**Bspry B box and SPRY domain-containing protein in Rattus norvegicus**

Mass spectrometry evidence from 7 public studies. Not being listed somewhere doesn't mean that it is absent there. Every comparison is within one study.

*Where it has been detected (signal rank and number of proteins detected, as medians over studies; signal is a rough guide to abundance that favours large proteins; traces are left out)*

  spermatids  rank 1000 of 4200 (1 study)
  spermatocytes  rank 1300 of 4300 (1 study)
  testis  rank 1200 of 3000 (4 studies, 580 to 1400)
  submandibular gland  rank 3100 of 4700 (1 study)

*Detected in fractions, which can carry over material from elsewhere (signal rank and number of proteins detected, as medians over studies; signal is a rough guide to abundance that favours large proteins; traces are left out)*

  spermatids, manchette  rank 390 of 1700 (1 study)

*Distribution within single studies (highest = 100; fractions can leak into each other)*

  testis 100, kidney 11

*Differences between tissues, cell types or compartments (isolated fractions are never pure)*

  testis vs kidney, in Rattus norvegicus: 9.2× higher (n=4)